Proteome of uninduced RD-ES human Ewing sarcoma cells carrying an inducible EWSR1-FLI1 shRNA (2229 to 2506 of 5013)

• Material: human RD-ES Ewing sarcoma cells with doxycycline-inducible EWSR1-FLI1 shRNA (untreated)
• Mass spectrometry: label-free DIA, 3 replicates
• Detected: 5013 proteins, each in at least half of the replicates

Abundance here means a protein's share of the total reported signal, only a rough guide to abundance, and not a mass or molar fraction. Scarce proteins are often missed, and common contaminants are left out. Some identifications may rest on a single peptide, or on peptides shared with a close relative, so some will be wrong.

• EFNB1 (Ephrin-B1) — 42 ppm
• STAM (Signal transducing adapter molecule 1) — 42 ppm
• DES (Desmin) — 42 ppm
• SNRPF (Small nuclear ribonucleoprotein F) — 41 ppm
• HEATR3 (HEAT repeat-containing protein 3) — 41 ppm
• POLR3C (DNA-directed RNA polymerase III subunit RPC3) — 41 ppm
• RARS2 (Probable arginine--tRNA ligase, mitochondrial) — 41 ppm
• CCN1 (CCN family member 1) — 41 ppm
• TOR4A (Torsin-4A) — 41 ppm
• CWF19L1 (CWF19-like protein 1) — 41 ppm
• PSMD9 (26S proteasome non-ATPase regulatory subunit 9) — 41 ppm
• RBM4 (RNA-binding protein 4) — 41 ppm
• LARP7 (La-related protein 7) — 41 ppm
• RAD21 (Double-strand-break repair protein rad21 homolog) — 41 ppm
• UBE2Z (Ubiquitin-conjugating enzyme E2 Z) — 41 ppm
• VPS52 (Vacuolar protein sorting-associated protein 52 homolog) — 41 ppm
• SHMT1 (Serine hydroxymethyltransferase, cytosolic) — 41 ppm
• COPS6 (COP9 signalosome complex subunit 6) — 41 ppm
• SCFD1 (Sec1 family domain-containing protein 1) — 41 ppm
• ICAM1 (Intercellular adhesion molecule 1) — 41 ppm
• ATP2B1 (Plasma membrane calcium-transporting ATPase 1) — 41 ppm
• SAR1B (Small COPII coat GTPase SAR1B) — 41 ppm
• KYAT3 (Kynurenine--oxoglutarate transaminase 3) — 41 ppm
• BAG3 (BAG family molecular chaperone regulator 3) — 41 ppm
• HMOX1 (Heme oxygenase 1) — 41 ppm
• DDX41 (Probable ATP-dependent RNA helicase DDX41) — 41 ppm
• LSM4 (U6 snRNA-associated Sm-like protein LSm4) — 41 ppm
• FLOT1 (Flotillin-1) — 41 ppm
• ATAD1 (Outer mitochondrial transmembrane helix translocase) — 41 ppm
• NIP7 (60S ribosome subunit biogenesis protein NIP7 homolog) — 41 ppm
• PPIL4 (Peptidyl-prolyl cis-trans isomerase-like 4) — 41 ppm
• UBA3 (NEDD8-activating enzyme E1 catalytic subunit) — 40 ppm
• RAP1GAP (Rap1 GTPase-activating protein 1) — 40 ppm
• FKBP5 (Peptidyl-prolyl cis-trans isomerase FKBP5) — 40 ppm
• ARHGEF40 (Rho guanine nucleotide exchange factor 40) — 40 ppm
• UTP14A (U3 small nucleolar RNA-associated protein 14 homolog A) — 40 ppm
• NSMCE3 (Non-structural maintenance of chromosomes element 3 homolog) — 40 ppm
• GCFC2 (Intron Large complex component GCFC2) — 40 ppm
• THOC1 (THO complex subunit 1) — 40 ppm
• POLR1A (DNA-directed RNA polymerase I subunit RPA1) — 40 ppm
• SPTLC1 (Serine palmitoyltransferase 1) — 40 ppm
• KLC2 (Kinesin light chain 2) — 40 ppm
• MRRF (Ribosome-recycling factor, mitochondrial) — 40 ppm
• HIBCH (3-hydroxyisobutyryl-CoA hydrolase, mitochondrial) — 40 ppm
• ANPEP (Aminopeptidase N) — 40 ppm
• TBCE (Tubulin-specific chaperone E) — 40 ppm
• MTX2 (Metaxin-2) — 40 ppm
• VAC14 (Protein VAC14 homolog) — 40 ppm
• RLIG1 (RNA ligase 1) — 40 ppm
• PGM2L1 (Glucose 1,6-bisphosphate synthase) — 40 ppm
• RAB34 (Ras-related protein Rab-34) — 40 ppm
• KDM2A (Lysine-specific demethylase 2A) — 40 ppm
• CDK9 (Cyclin-dependent kinase 9) — 40 ppm
• ADPRS (ADP-ribosylhydrolase ARH3) — 40 ppm
• CWC27 (Spliceosome-associated protein CWC27 homolog) — 40 ppm
• IST1 (IST1 homolog) — 40 ppm
• RAP1A (Ras-related protein Rap-1A) — 40 ppm
• GTF3C5 (General transcription factor 3C polypeptide 5) — 40 ppm
• AKAP13 (A-kinase anchor protein 13) — 39 ppm
• GNA13 (Guanine nucleotide-binding protein subunit alpha-13) — 39 ppm
• RFC3 (Replication factor C subunit 3) — 39 ppm
• NUP188 (Nucleoporin NUP188) — 39 ppm
• TACO1 (Translational activator of cytochrome c oxidase 1) — 39 ppm
• PITPNA (Phosphatidylinositol transfer protein alpha isoform) — 39 ppm
• ZNF766 (Zinc finger protein 766) — 39 ppm
• FLOT2 (Flotillin-2) — 39 ppm
• DDI2 (Protein DDI1 homolog 2) — 39 ppm
• MAPK3 (Mitogen-activated protein kinase 3) — 39 ppm
• CERS2 (Ceramide synthase 2) — 39 ppm
• MRPS7 (Small ribosomal subunit protein uS7m) — 39 ppm
• ANKRD11 (Ankyrin repeat domain-containing protein 11) — 39 ppm
• MRPL37 (Large ribosomal subunit protein mL37) — 39 ppm
• CBFB (Core-binding factor subunit beta) — 39 ppm
• GBP5 (Guanylate-binding protein 5) — 39 ppm
• SCAF4 (SR-related and CTD-associated factor 4) — 39 ppm
• MMRN2 (Multimerin-2) — 39 ppm
• CDC42BPB (Serine/threonine-protein kinase MRCK beta) — 39 ppm
• PXDN (Peroxidasin homolog) — 39 ppm
• SMARCC2 (SWI/SNF complex subunit SMARCC2) — 39 ppm
• MARK2 (Serine/threonine-protein kinase MARK2) — 39 ppm
• MRPL10 (Large ribosomal subunit protein uL10m) — 39 ppm
• GGCX (Vitamin K-dependent gamma-carboxylase) — 39 ppm
• CPOX (Oxygen-dependent coproporphyrinogen-III oxidase, mitochondrial) — 39 ppm
• TMED7 (Transmembrane emp24 domain-containing protein 7) — 39 ppm
• PDHX (Pyruvate dehydrogenase protein X component, mitochondrial) — 39 ppm
• VKORC1L1 (Vitamin K epoxide reductase complex subunit 1-like protein 1) — 39 ppm
• THOC6 (THO complex subunit 6) — 39 ppm
• EMG1 (Ribosomal RNA small subunit methyltransferase NEP1) — 39 ppm
• CDK16 (Cyclin-dependent kinase 16) — 39 ppm
• ZC3H14 (Zinc finger CCCH domain-containing protein 14) — 39 ppm
• WDHD1 (WD repeat and HMG-box DNA-binding protein 1) — 39 ppm
• MYO18A (Unconventional myosin-XVIIIa) — 39 ppm
• MOB4 (MOB-like protein phocein) — 39 ppm
• NUP37 (Nucleoporin Nup37) — 39 ppm
• DUS3L (tRNA-dihydrouridine(47) synthase [NAD(P)(+)]-like) — 39 ppm
• PYCR1 (Pyrroline-5-carboxylate reductase 1, mitochondrial) — 39 ppm
• RAB43 (Ras-related protein Rab-43) — 39 ppm
• CEP192 (Centrosomal protein of 192 kDa) — 38 ppm
• ACAP2 (Arf-GAP with coiled-coil, ANK repeat and PH domain-containing protein 2) — 38 ppm
• DNAJB6 (DnaJ homolog subfamily B member 6) — 38 ppm
• ATP6AP2 (Renin receptor) — 38 ppm
• GALNT1 (Polypeptide N-acetylgalactosaminyltransferase 1) — 38 ppm
• SOD1 (Superoxide dismutase [Cu-Zn]) — 38 ppm
• LRBA (Lipopolysaccharide-responsive and beige-like anchor protein) — 38 ppm
• TARS2 (Threonine--tRNA ligase, mitochondrial) — 38 ppm
• SLFN5 (Schlafen family member 5) — 38 ppm
• NUFIP2 (FMR1-interacting protein NUFIP2) — 38 ppm
• PTCD3 (Small ribosomal subunit protein mS39) — 38 ppm
• RBM42 (RNA-binding protein 42) — 38 ppm
• CDC123 (Translation initiation factor eIF2 assembly protein) — 38 ppm
• CHCHD1 (Small ribosomal subunit protein mS37) — 38 ppm
• TMEM87A (Transmembrane protein 87A) — 38 ppm
• CD81 (CD81 antigen) — 38 ppm
• SCAF8 (SR-related and CTD-associated factor 8) — 38 ppm
• ERF (ETS domain-containing transcription factor ERF) — 38 ppm
• MEPCE (7SK snRNA methylphosphate capping enzyme) — 38 ppm
• AAK1 (AP2-associated protein kinase 1) — 38 ppm
• FBN1 (Fibrillin-1) — 38 ppm
• H1-4 (Histone H1.4) — 38 ppm
• CC2D1B (Coiled-coil and C2 domain-containing protein 1B) — 38 ppm
• KIF15 (Kinesin-like protein KIF15) — 38 ppm
• MGAT2 (Alpha-1,6-mannosyl-glycoprotein 2-beta-N-acetylglucosaminyltransferase) — 38 ppm
• HGH1 (Protein HGH1 homolog) — 37 ppm
• WASF2 (Actin-binding protein WASF2) — 37 ppm
• PRPS2 (Ribose-phosphate pyrophosphokinase 2) — 37 ppm
• CTR9 (RNA polymerase-associated protein CTR9 homolog) — 37 ppm
• MAP2K3 (Dual specificity mitogen-activated protein kinase kinase 3) — 37 ppm
• RABEP1 (Rab GTPase-binding effector protein 1) — 37 ppm
• ZRANB2 (Zinc finger Ran-binding domain-containing protein 2) — 37 ppm
• FNTA (Protein farnesyltransferase/geranylgeranyltransferase type-1 subunit alpha) — 37 ppm
• CPT2 (Carnitine O-palmitoyltransferase 2, mitochondrial) — 37 ppm
• CDK2 (Cyclin-dependent kinase 2) — 37 ppm
• POLR1C (DNA-directed RNA polymerases I and III subunit RPAC1) — 37 ppm
• TSC2 (Tuberin) — 37 ppm
• HEATR5B (HEAT repeat-containing protein 5B) — 37 ppm
• GATAD2A (Transcriptional repressor p66-alpha) — 37 ppm
• NHLRC2 (NHL repeat-containing protein 2) — 37 ppm
• LYPLA2 (Acyl-protein thioesterase 2) — 37 ppm
• TMTC3 (Protein O-mannosyl-transferase TMTC3) — 37 ppm
• CNOT3 (CCR4-NOT transcription complex subunit 3) — 37 ppm
• SRSF10 (Serine/arginine-rich splicing factor 10) — 37 ppm
• ARL6IP1 (ADP-ribosylation factor-like protein 6-interacting protein 1) — 37 ppm
• PUS1 (Pseudouridylate synthase 1 homolog) — 37 ppm
• RBM5 (RNA-binding protein 5) — 37 ppm
• AHCYL1 (S-adenosylhomocysteine hydrolase-like protein 1) — 37 ppm
• MAST4 (Microtubule-associated serine/threonine-protein kinase 4) — 37 ppm
• APPL1 (DCC-interacting protein 13-alpha) — 37 ppm
• CEP290 (Centrosomal protein of 290 kDa) — 37 ppm
• NELFA (Negative elongation factor A) — 37 ppm
• TBL1XR1 (F-box-like/WD repeat-containing protein TBL1XR1) — 37 ppm
• ATP5PD (ATP synthase peripheral stalk subunit d, mitochondrial) — 37 ppm
• CHPF (Chondroitin sulfate synthase 2) — 37 ppm
• SIPA1 (Signal-induced proliferation-associated protein 1) — 37 ppm
• PDE12 (2',5'-phosphodiesterase 12) — 36 ppm
• TNRC6A (Trinucleotide repeat-containing gene 6A protein) — 36 ppm
• ADCK2 (Uncharacterized aarF domain-containing protein kinase 2) — 36 ppm
• EIF3C (Eukaryotic translation initiation factor 3 subunit C) — 36 ppm
• RPP30 (Ribonuclease P protein subunit p30) — 36 ppm
• ANKRA2 (Ankyrin repeat family A protein 2) — 36 ppm
• NEMF (Ribosome quality control complex subunit NEMF) — 36 ppm
• CAMK2D (Calcium/calmodulin-dependent protein kinase type II subunit delta) — 36 ppm
• MCCC2 (Methylcrotonoyl-CoA carboxylase beta chain, mitochondrial) — 36 ppm
• STRN4 (Striatin-4) — 36 ppm
• LIN7C (Protein lin-7 homolog C) — 36 ppm
• ZNF622 (Cytoplasmic 60S subunit biogenesis factor ZNF622) — 36 ppm
• SEC24A (Protein transport protein Sec24A) — 36 ppm
• LAMP2 (Lysosome-associated membrane glycoprotein 2) — 36 ppm
• CENPF (Centromere protein F) — 36 ppm
• EHD2 (EH domain-containing protein 2) — 36 ppm
• SCARB2 (Lysosome membrane protein 2) — 36 ppm
• RALBP1 (RalA-binding protein 1) — 36 ppm
• RPL22L1 (Ribosomal protein eL22-like) — 36 ppm
• MTX1 (Metaxin-1) — 36 ppm
• SLTM (SAFB-like transcription modulator) — 36 ppm
• UBE2V2 (Ubiquitin-conjugating enzyme E2 variant 2) — 36 ppm
• HINT1 (Adenosine 5'-monophosphoramidase HINT1) — 36 ppm
• ARL8B (ADP-ribosylation factor-like protein 8B) — 36 ppm
• CARM1 (Histone-arginine methyltransferase CARM1) — 36 ppm
• WDR44 (WD repeat-containing protein 44) — 36 ppm
• YRDC (Threonylcarbamoyl-AMP synthase) — 36 ppm
• GRB2 (Growth factor receptor-bound protein 2) — 36 ppm
• LRRC41 (Leucine-rich repeat-containing protein 41) — 36 ppm
• MRPL23 (Large ribosomal subunit protein uL23m) — 36 ppm
• MRPL44 (Large ribosomal subunit protein mL44) — 36 ppm
• EXOSC7 (Exosome complex component RRP42) — 36 ppm
• GNA11 (Guanine nucleotide-binding protein subunit alpha-11) — 36 ppm
• PRKAA1 (5'-AMP-activated protein kinase catalytic subunit alpha-1) — 35 ppm
• VHL (von Hippel-Lindau disease tumor suppressor) — 35 ppm
• APBB1IP (Amyloid beta A4 precursor protein-binding family B member 1-interacting protein) — 35 ppm
• RBM15 (RNA-binding protein 15) — 35 ppm
• APOL2 (Apolipoprotein L2) — 35 ppm
• UTP18 (U3 small nucleolar RNA-associated protein 18 homolog) — 35 ppm
• PSMG1 (Proteasome assembly chaperone 1) — 35 ppm
• SMC5 (Structural maintenance of chromosomes protein 5) — 35 ppm
• ARMC6 (Armadillo repeat-containing protein 6) — 35 ppm
• UTP15 (U3 small nucleolar RNA-associated protein 15 homolog) — 35 ppm
• RBM27 (RNA-binding protein 27) — 35 ppm
• CEP350 (Centrosome-associated protein 350) — 35 ppm
• NOP53 (Ribosome biogenesis protein NOP53) — 35 ppm
• ATP6V1D (V-type proton ATPase subunit D) — 35 ppm
• RBM22 (Pre-mRNA-splicing factor RBM22) — 35 ppm
• PBDC1 (Protein PBDC1) — 35 ppm
• NHERF2 (Na(+)/H(+) exchange regulatory cofactor NHE-RF2) — 35 ppm
• CBR4 (3-oxoacyl-[acyl-carrier-protein] reductase) — 35 ppm
• SLC4A1AP (Kanadaptin) — 35 ppm
• CDK4 (Cyclin-dependent kinase 4) — 35 ppm
• MRPL3 (Large ribosomal subunit protein uL3m) — 35 ppm
• YES1 (Tyrosine-protein kinase Yes) — 35 ppm
• UBA5 (Ubiquitin-like modifier-activating enzyme 5) — 35 ppm
• CAB39 (Calcium-binding protein 39) — 35 ppm
• TRNT1 (CCA tRNA nucleotidyltransferase 1, mitochondrial) — 35 ppm
• HDDC2 (5'-deoxynucleotidase HDDC2) — 35 ppm
• NDUFV2 (NADH dehydrogenase [ubiquinone] flavoprotein 2, mitochondrial) — 35 ppm
• TSG101 (Tumor susceptibility gene 101 protein) — 35 ppm
• GSTM1 (Glutathione S-transferase Mu 1) — 34 ppm
• SOAT1 (Sterol O-acyltransferase 1) — 34 ppm
• KIF22 (Kinesin-like protein KIF22) — 34 ppm
• SMARCA1 (SWI/SNF-related matrix-associated actin-dependent regulator of chromatin subfamily A member 1) — 34 ppm
• GSPT2 (Eukaryotic peptide chain release factor GTP-binding subunit ERF3B) — 34 ppm
• FANCI (Fanconi anemia group I protein) — 34 ppm
• COG7 (Conserved oligomeric Golgi complex subunit 7) — 34 ppm
• MORC2 (ATPase MORC2) — 34 ppm
• ILKAP (Integrin-linked kinase-associated serine/threonine phosphatase 2C) — 34 ppm
• OSBP2 (Oxysterol-binding protein 2) — 34 ppm
• RASA1 (Ras GTPase-activating protein 1) — 34 ppm
• DCTN3 (Dynactin subunit 3) — 34 ppm
• CLPTM1L (Lipid scramblase CLPTM1L) — 34 ppm
• PRP4K (Serine/threonine-protein kinase PRP4 homolog) — 34 ppm
• MTCH1 (Mitochondrial carrier homolog 1) — 34 ppm
• RACGAP1 (Rac GTPase-activating protein 1) — 34 ppm
• ARL1 (ADP-ribosylation factor-like protein 1) — 34 ppm
• KDSR (3-ketodihydrosphingosine reductase) — 34 ppm
• CACNA2D1 (Voltage-dependent calcium channel subunit alpha-2/delta-1) — 34 ppm
• AFG2A (ATPase family gene 2 protein homolog A) — 34 ppm
• APEH (Acylamino-acid-releasing enzyme) — 34 ppm
• MRM1 (rRNA methyltransferase 1, mitochondrial) — 34 ppm
• ANKS1A (Ankyrin repeat and SAM domain-containing protein 1A) — 34 ppm
• BOLA2 (BolA-like protein 2) — 34 ppm
• CDK5 (Cyclin-dependent kinase 5) — 34 ppm
• RBBP6 (E3 ubiquitin-protein ligase RBBP6) — 34 ppm
• HEXA (Beta-hexosaminidase subunit alpha) — 34 ppm
• FKBP15 (FK506-binding protein 15) — 34 ppm
• TBC1D15 (TBC1 domain family member 15) — 34 ppm
• AKAP8L (A-kinase anchor protein 8-like) — 34 ppm
• VPS4B (Vacuolar protein sorting-associated protein 4B) — 34 ppm
• SPCS1 (Signal peptidase complex subunit 1) — 34 ppm
• GSK3B (Glycogen synthase kinase-3 beta) — 34 ppm
• NKRF (NF-kappa-B-repressing factor) — 33 ppm
• GPATCH8 (G patch domain-containing protein 8) — 33 ppm
• ARFIP1 (Arfaptin-1) — 33 ppm
• RNMT (mRNA cap guanine-N(7) methyltransferase) — 33 ppm
• INTS1 (Integrator complex subunit 1) — 33 ppm
• MRPL38 (Large ribosomal subunit protein mL38) — 33 ppm
• MRPS26 (Small ribosomal subunit protein mS26) — 33 ppm
• GNL3L (Guanine nucleotide-binding protein-like 3-like protein) — 33 ppm
• TMCO1 (Calcium load-activated calcium channel) — 33 ppm
• GTF3C3 (General transcription factor 3C polypeptide 3) — 33 ppm
• EXOSC8 (Exosome complex component RRP43) — 33 ppm
• PELO (Protein pelota homolog) — 33 ppm
• ITGB5 (Integrin beta-5) — 33 ppm
• CASP7 (Caspase-7) — 33 ppm
• BUD23 (18S rRNA (guanine-N(7))-methyltransferase) — 33 ppm
• SH3GLB2 (Endophilin-B2) — 33 ppm
• RAB11A (Ras-related protein Rab-11A) — 33 ppm
• RAP2B (Ras-related protein Rap-2b) — 33 ppm
• SAFB2 (Scaffold attachment factor B2) — 33 ppm
• TMEM97 (Sigma intracellular receptor 2) — 33 ppm
• ELOB (Elongin-B) — 33 ppm
• MRPS18B (Small ribosomal subunit protein mS40) — 33 ppm
• RBBP5 (Retinoblastoma-binding protein 5) — 33 ppm
• DNAJC11 (DnaJ homolog subfamily C member 11) — 33 ppm
• LZIC (Protein LZIC) — 33 ppm
• UQCRFS1 (Cytochrome b-c1 complex subunit Rieske, mitochondrial) — 33 ppm
• CPD (Carboxypeptidase D) — 33 ppm
• KRR1 (KRR1 small subunit processome component homolog) — 33 ppm
• MANF (Mesencephalic astrocyte-derived neurotrophic factor) — 33 ppm
• AFG2B (ATPase family gene 2 protein homolog B) — 33 ppm
• DLG1 (Disks large homolog 1) — 33 ppm